PALM2-AKAP2 fusion protein (PALM2AKAP2) in Homo sapiens (entries 1 to 243 of 972)

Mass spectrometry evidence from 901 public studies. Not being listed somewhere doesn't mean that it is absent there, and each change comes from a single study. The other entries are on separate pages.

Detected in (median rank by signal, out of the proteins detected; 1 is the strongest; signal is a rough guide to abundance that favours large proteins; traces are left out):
MRC-5 cells (Homo sapiens with Simian adenovirus Y25 with Severe acute respiratory syndrome coronavirus 2) | #130 of 5900 (1 study)
fibroblasts (Homo sapiens with Human betaherpesvirus 5) | #220 of 6900 (1 study)
fibroblasts (Homo sapiens with Murine respirovirus) | #280 of 7300 (1 study)
valve interstitial cells | #380 of 7600 (1 study)
dental pulp stem cells | #290 of 4400 (1 study)
pericytes (Homo sapiens with Severe acute respiratory syndrome coronavirus 2) | #380 of 6500 (1 study)
LS1034 cells | #420 of 7900 (1 study)
pericytes (Homo sapiens with Human immunodeficiency virus 1 with Severe acute respiratory syndrome coronavirus 2) | #410 of 6500 (1 study)
lung microvascular endothelial cells | #350 of 4600 (1 study)
meibomian gland carcinoma cells | #330 of 3800 (1 study)
osteoblasts | #450 of 7100 (1 study)
dermal lymphatic endothelial cells | #380 of 4600 (1 study)
RC-K8 cells | #500 of 7800 (1 study)
kidney tubular epithelial cells | #570 of 9200 (1 study)
synovial fibroblasts | #380 of 4100 (2 studies, 200 to 560)
tumor pericytes | #450 of 5600 (1 study)
giant cell tumor of bone cells | #510 of 7000 (1 study)
HFFF-TERT fibroblasts (Homo sapiens with Human betaherpesvirus 5) | #510 of 7000 (2 studies, 460 to 560)
AC16 cells (Homo sapiens with Severe acute respiratory syndrome coronavirus 2) | #400 of 4400 (1 study)
osteosarcoma cells | #520 of 7100 (1 study)
HFFF2 cells | #510 of 6700 (1 study)
HFFF-TERT fibroblasts (Homo sapiens with human cytomegalovirus) | #480 of 5800 (1 study)
HFFF-TERT fibroblasts (Homo sapiens with Vaccinia virus) | #570 of 6900 (2 studies, 290 to 850)
trophectoderm stem cells | #380 of 3000 (1 study)
HFFF-TERT fibroblasts | #580 of 6900 (2 studies, 300 to 860)
endothelial cells | #360 of 2700 (2 studies, 310 to 410)
TIG-3 cells | #580 of 6700 (1 study)
myoblasts (Homo sapiens with Zika virus) | #410 of 3300 (1 study)
BJ-5ta cells | #580 of 6400 (1 study)
hepatic stellate cells | #590 of 6400 (1 study)
Tig120 fibroblasts | #430 of 3500 (1 study)
endothelial colony forming cells | #680 of 8300 (1 study)
bone marrow mesenchymal stromal cells | #530 of 4800 (2 studies, 520 to 540)
iPSC-derived cardiomyocytes | #520 of 4600 (6 studies, 200 to 2600)
adipocytes | #470 of 3700 (2 studies)
internal thoracic artery endothelial cells | #420 of 3000 (1 study)
luminal progenitor cells | #600 of 5800 (1 study)
SK-MEL-147 cells | #700 of 8000 (1 study)
lymph node perfusate | #300 of 1500 (1 study)
fibroblasts | #590 of 5700 (6 studies, 160 to 830)
brain microvascular endothelial cells | #610 of 5900 (2 studies, 540 to 680)
cardiac endothelial cells | #730 of 8400 (1 study)
primary hepatocytes | #600 of 5400 (2 studies, 200 to 1000)
LX-2 cells | #700 of 7300 (2 studies, 550 to 840)
cholangiocytes | #710 of 7500 (1 study)
blood outgrowth endothelial cells | #750 of 8300 (1 study)
astrocytes (Homo sapiens with Severe acute respiratory syndrome coronavirus 2) | #620 of 5600 (1 study)
right atrium | #610 of 5200 (2 studies, 390 to 830)
lung endothelial cells | #780 of 8500 (1 study)
kidney endothelial cells | #780 of 8500 (1 study)
midbrain organoids | #680 of 6300 (1 study)
1321N1 cells | #910 of 11000 (1 study)
DKFZ-BT66 cells | #670 of 5700 (1 study)
ARPE-19 cells | #800 of 8300 (1 study)
renal proximal tubular epithelial cells | #770 of 7500 (1 study)
renal proximal tubular epithelial cells (Homo sapiens with BK polyomavirus) | #780 of 7500 (1 study)
iPSC-derived retinal pigment epithelium | #780 of 7600 (1 study)
skin-derived mast cells | #580 of 4100 (1 study)
HFE145 cells | #440 of 2400 (1 study)
spleen | #510 of 3200 (1 study)
kidney tubules | #650 of 5000 (1 study)
cardiac organoids | #670 of 5200 (2 studies, 550 to 790)
HK-2 cells (Homo sapiens with Severe acute respiratory syndrome coronavirus 2) | #610 of 4300 (1 study)
U1 cells (Homo sapiens with Human immunodeficiency virus 1) | #740 of 6400 (1 study)
dermal fibroblasts | #680 of 5300 (10 studies, middle half 550 to 780)
HFFF2 cells (Homo sapiens with Human betaherpesvirus 5) | #770 of 6800 (1 study)
SK-N-SH cells (Homo sapiens with Severe acute respiratory syndrome coronavirus 2) | #640 of 4600 (1 study)
WI-38 cells | #480 of 2500 (1 study)
OCI-Ly1 cells | #850 of 7900 (1 study)
JJN-3 cells | #880 of 8400 (1 study)
OKF6/TERT1 cells | #630 of 4100 (1 study)
1BR3-hTERT cells | #840 of 7400 (1 study)
placental villi | #560 of 3200 (1 study)
HFF-1 cells (Homo sapiens with Human betaherpesvirus 5) | #700 of 5100 (1 study)
aortic endothelial cells | #780 of 6100 (2 studies, 440 to 1100)
SU.86.86 cells | #890 of 7900 (1 study)
induced hepatocytes | #770 of 5900 (1 study)
skin fibroblasts | #630 of 3900 (10 studies, middle half 430 to 950)
iPSC-derived cardiac cells | #840 of 6800 (1 study)
interventricular septum | #760 of 5400 (1 study)
placental villi (Homo sapiens with Zika virus) | #590 of 3200 (1 study)
liver endothelial cells | #950 of 8400 (1 study)
iPSC-derived myoblasts | #790 of 5700 (1 study)
myoblasts | #550 of 2700 (2 studies, 420 to 670)
MRC-5 cells | #630 of 3500 (3 studies, 110 to 780)
pericytes | #870 of 6500 (1 study)
cultured breast cell line | #900 of 6900 (1 study)
H226 cells | #620 of 3100 (1 study)
GAMG cells | #920 of 7000 (2 studies, 820 to 1000)
B cells | #740 of 4400 (2 studies, 350 to 1100)
OCI cells | #600 of 2900 (1 study)
astrocytes (Homo sapiens with Human immunodeficiency virus 1 with Severe acute respiratory syndrome coronavirus 2) | #830 of 5600 (1 study)
liver sinusoidal endothelial cells | #920 of 6800 (1 study)
MDA-MB-231-LM2 cells | #840 of 5600 (1 study)
LPS141 cells | #1000 of 8200 (1 study)
skeletal muscle myotubes | #660 of 3400 (2 studies, 260 to 1100)
BLM cells | #1000 of 7700 (1 study)
hCMEC/D3 cells | #850 of 5500 (2 studies, 760 to 940)
coronary artery endothelial cells | #720 of 3900 (4 studies, 350 to 1300)
Hs 578T cells | #870 of 5600 (2 studies, 390 to 1300)
cardiac microtissue | #670 of 3300 (1 study)
mesenchymal stem cells | #810 of 4800 (4 studies, 560 to 1300)
cancer-associated fibroblasts | #960 of 6700 (2 studies, 740 to 1200)
cardiac fibroblasts | #660 of 3200 (2 studies, 640 to 680)
hTERT RPE-1 cells | #990 of 7100 (3 studies, 620 to 1000)
C-28/I2 cells | #730 of 3800 (1 study)
left atrium | #860 of 5300 (1 study)
chorionic villus | #310 of 680 (1 study)
bone marrow mesenchymal stem cells | #900 of 5500 (2 studies, 430 to 1400)
brain endothelial cells | #1100 of 8500 (1 study)
T-ALL cells | #1000 of 7500 (1 study)
hepatocyte-like cells | #690 of 3300 (1 study)
SUM159PT cells | #900 of 5600 (6 studies, 330 to 2800)
U-87 MG cells | #1100 of 7400 (3 studies, 710 to 1300)
EA.hy926 cells | #1100 of 7900 (2 studies)
glomerulus | #540 of 1800 (2 studies, 380 to 690)
SU-DIPGXIII cells | #640 of 2600 (1 study)
KYSE-270 cells | #1200 of 8300 (1 study)
MEL202 R625G-DEG cells | #1100 of 7900 (1 study)
NCI-H929 cells | #1200 of 8500 (1 study)
U937 cells | #1000 of 5800 (5 studies, 970 to 1300)
left ventricle | #940 of 5000 (5 studies, 810 to 1900)
kidney tubulointerstitium | #1100 of 6800 (1 study)
MOLT-4 cells | #990 of 5600 (2 studies, 990 to 1000)
urothelial cells | #1200 of 7500 (1 study)
glomeruli | #540 of 1600 (3 studies, 480 to 1200)
iPSC-derived endothelial cells | #1100 of 6700 (1 study)
HFF-1 cells | #920 of 4700 (4 studies, 720 to 1500)
synovial membrane | #1100 of 7000 (1 study)
OVCAR-8 cells | #1100 of 6000 (3 studies, 1000 to 1400)
glioblastoma stem cells | #750 of 2900 (2 studies, 620 to 880)
subcutaneous adipose tissue | #770 of 3100 (4 studies, 640 to 870)
fibroblasts (Homo sapiens with human cytomegalovirus) | #1100 of 6600 (1 study)
HFF-1 cells (Homo sapiens with Monkeypox virus) | #770 of 3000 (1 study)
A-498 cells | #1000 of 5300 (2 studies, 790 to 1300)
mesangial cells | #1200 of 6800 (1 study)
glioma stem cells | #1200 of 7000 (3 studies, 1100 to 1500)
urothelial cells (Homo sapiens with BK polyomavirus) | #1200 of 7500 (1 study)
bronchial epithelial cells (Homo sapiens with Severe acute respiratory syndrome coronavirus 2) | #1000 of 5400 (1 study)
JHOC-5 cells | #1200 of 6900 (2 studies, 910 to 1500)
HFF cells infected with parasites (Toxoplasma gondii with Homo sapiens) | #910 of 4000 (1 study)
KMS-34 cells | #980 of 4700 (1 study)
infrarenal aorta | #700 of 2300 (1 study)
RMG-1 cells | #730 of 2500 (1 study)
MM.1S cells | #1100 of 5600 (8 studies, middle half 950 to 1500)
Huh7 cells (Homo sapiens with Severe acute respiratory syndrome coronavirus 2) | #1100 of 5900 (2 studies, 380 to 1900)
trophoblast stem cells | #1100 of 5200 (2 studies, 290 to 1800)
testicular peritubular cells | #750 of 2600 (2 studies, 620 to 870)
SCC13 cells | #980 of 4400 (1 study)
bronchial epithelial cells (Homo sapiens with Severe acute respiratory syndrome-related coronavirus) | #1100 of 5400 (1 study)
foreskin fibroblasts | #810 of 3000 (3 studies, 190 to 1000)
Kasumi-1 cells | #960 of 4200 (1 study)
KCNR cells | #1400 of 8700 (1 study)
aortic smooth muscle cells | #1100 of 5300 (1 study)
NCI-H1975 cells | #1100 of 5500 (2 studies, 1000 to 1200)
MDA-MB-435 cells | #680 of 2000 (1 study)
HMC3 cells | #1400 of 8100 (2 studies, 840 to 1900)
HUVEC | #1200 of 6000 (7 studies, 220 to 1600)
RPTEC/TERT1 cells | #880 of 3300 (2 studies, 860 to 900)
NT2 cells | #1200 of 6100 (2 studies, 350 to 2000)
Mast97 cells | #1400 of 8700 (1 study)
embryoid bodies | #1300 of 7200 (1 study)
pancreatic stellate cells | #500 of 1000 (1 study)
chronic lymphocytic leukemia cells | #970 of 3800 (3 studies, 720 to 2400)
WPMY-1 cells | #870 of 3100 (1 study)
Huh7 cells (Homo sapiens with SARS coronavirus) | #1300 of 6500 (1 study)
RCC4 cells | #1300 of 6300 (1 study)
stem cell-derived cardiomyocyte aggregates | #1000 of 4000 (1 study)
HMEC-1 cells | #920 of 3300 (1 study)
skeletal muscle | #1000 of 3800 (4 studies, 550 to 2700)
HCCLM3 cells | #1200 of 5800 (1 study)
lung | #940 of 3400 (9 studies, middle half 580 to 1300)
mitral valve | #900 of 3000 (1 study)
DKFZ-BT40 cells | #1200 of 5600 (1 study)
HPNE cells | #1200 of 4900 (1 study)
hematopoietic stem cells | #980 of 3500 (1 study)
lentoid bodies | #1600 of 8700 (1 study)
embryonic stem cells | #1400 of 7100 (6 studies, 810 to 3200)
low-grade serous ovarian carcinoma cell lines | #1200 of 5500 (1 study)
bronchial epithelial cells | #1000 of 3600 (2 studies)
EGI-1 cells | #1300 of 5800 (1 study)
MDA-MB-231 cells | #1100 of 4200 (37 studies, middle half 760 to 1300)
bone marrow plasma cells | #1200 of 4900 (2 studies, 1000 to 1400)
N/TERT-1 keratinocytes | #1400 of 6900 (1 study)
ECRF24 cells | #1000 of 3300 (1 study)
SGBS preadipocytes | #900 of 2600 (1 study)
ERα-CALUX cells | #1200 of 4700 (1 study)
EBC-1 cells | #1300 of 5000 (2 studies, 750 to 1800)
SEM cells | #1600 of 8100 (1 study)
AC16 cells | #1400 of 6500 (2 studies, 1400 to 1500)
KGN cells | #1100 of 4100 (3 studies, 750 to 1200)
podocytes | #920 of 2700 (2 studies, 510 to 1300)
BT-549 cells | #1400 of 5900 (4 studies, 570 to 1500)
myospheres | #890 of 2500 (1 study)
pancreatic neuroendocrine neoplasm | #1500 of 7000 (1 study)
DU145 cells | #1400 of 6200 (2 studies, 1200 to 1600)
MDA-MB-436 cells | #730 of 1600 (1 study)
T24 cells | #1200 of 4400 (4 studies, 390 to 2600)
pancreatic tumor | #1600 of 8200 (2 studies, 1300 to 2000)
astrocytes | #1200 of 4000 (3 studies, 700 to 1300)
bone marrow mesenchymal progenitor cells | #1100 of 3500 (1 study)
temporal cortex | #1300 of 4800 (2 studies)
neural progenitor cells | #1300 of 4700 (2 studies, 1200 to 1400)
Burkitt lymphoma tumor | #1300 of 4900 (1 study)
femoral artery | #1100 of 3600 (1 study)
HSMM-C3 cells | #1200 of 4100 (1 study)
NT2-D1 cells | #1300 of 4800 (1 study)
SK-MEL-239 cells | #1300 of 4700 (1 study)
pleura | #1400 of 5500 (1 study)
adipose-derived stem cells | #1100 of 3100 (1 study)
Huh7 cells (Homo sapiens with MERS coronavirus) | #1600 of 6900 (1 study)
liver spheroids | #1500 of 5900 (1 study)
HT-1080 cells | #1400 of 5000 (5 studies, 670 to 3000)
bone marrow stromal stem cells | #1200 of 3700 (1 study)
Hep3B2.1-7 cells | #1600 of 6600 (1 study)
myotubes | #970 of 2500 (3 studies, 900 to 2000)
786-O cells | #900 of 2200 (1 study)
ES-2 cells | #1300 of 4800 (1 study)
motor cortex | #1100 of 3000 (1 study)
H1975 cells | #1100 of 3000 (1 study)
UT-7 cells | #1500 of 5900 (1 study)
umbilical vein endothelial cells | #1300 of 4100 (6 studies, 570 to 2100)
visceral adipose tissue | #940 of 2300 (3 studies, 780 to 970)
A549-ACE2 cells (Homo sapiens with Severe acute respiratory syndrome coronavirus 2) | #1600 of 6300 (1 study)
heart | #1200 of 3500 (4 studies, 420 to 2100)
SK-MEL-28 cells | #2100 of 11000 (1 study)
SK-MEL-2 cells | #1800 of 8000 (1 study)
alveoli | #750 of 1400 (1 study)
hippocampal graft (Homo sapiens with Mus musculus) | #1800 of 7600 (1 study)
HaCaT cells (Homo sapiens with Human alphaherpesvirus 1) | #1600 of 5800 (1 study)
PANC-1 and stellate cell co-culture | #960 of 2200 (1 study)
B-ALL cells | #880 of 1800 (1 study)
left ventricle myocardium | #1100 of 2700 (2 studies, 960 to 1200)
Huh7 cells | #1800 of 7300 (10 studies, middle half 1300 to 1900)
retinal pigment epithelium | #1700 of 7100 (1 study)
HPDE cells | #1000 of 2500 (1 study)
AMO-1 cells | #1300 of 3900 (2 studies, 880 to 1700)
CCRF-CEM cells | #1300 of 3600 (1 study)
N/TERT keratinocytes | #1400 of 4700 (1 study)
KBM-7 cells | #1800 of 7500 (1 study)
HaCaT cells | #1900 of 8400 (3 studies, 1600 to 4000)
PSN1 cells | #2000 of 8900 (1 study)
hippocampus | #1400 of 4100 (4 studies, 1000 to 2000)